# Lathosterol

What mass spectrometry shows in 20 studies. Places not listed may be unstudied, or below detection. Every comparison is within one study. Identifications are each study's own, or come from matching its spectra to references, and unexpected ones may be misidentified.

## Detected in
blood plasma (Homo sapiens)  5 studies
blood serum (Homo sapiens)  2 studies
scalp (Homo sapiens)  1 study
keratinocytes (Homo sapiens)  1 study
melanoma cells (Homo sapiens)  1 study
liver (Homo sapiens)  1 study
cerebrospinal fluid (Homo sapiens)  1 study
red blood cells (Homo sapiens)  1 study
HEK293T cells (Homo sapiens)  1 study
brain (Mus musculus)  1 study
hindbrain (Mus musculus)  1 study
lung (Mus musculus)  1 study
heart (Mus musculus)  1 study
cultured cells (Trypanosoma brucei brucei)  1 study

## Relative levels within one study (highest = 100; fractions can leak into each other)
Mus musculus: medulla 100, pons 62, thalamus 52, midbrain 39, down to olfactory bulb 19

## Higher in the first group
severe hyperglycemia (streptozotocin diabetes, standard insulin) vs non-diabetic control [kidney cortex of male Sprague Dawley rats]: 2.1-fold (n=12)
moderate hyperglycemia (streptozotocin diabetes, intensive insulin) vs non-diabetic control [kidney cortex of male Sprague Dawley rats]: 1.6-fold (n=12)

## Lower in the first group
chronic fatigue syndrome vs healthy control [blood plasma of adult men]: 1.7-fold (n=18)
MMV689028 (0.5 µM, 5 h) vs DMSO [cultured bloodstream-form Trypanosoma brucei brucei strain 427 cells]: 1.9-fold (n=4)
SDHB knockout vs wild type [human HEK293T cells]: 1.5-fold (n=6)
UQCRC1 knockout vs wild type [human HEK293T cells]: 2.6-fold (n=6)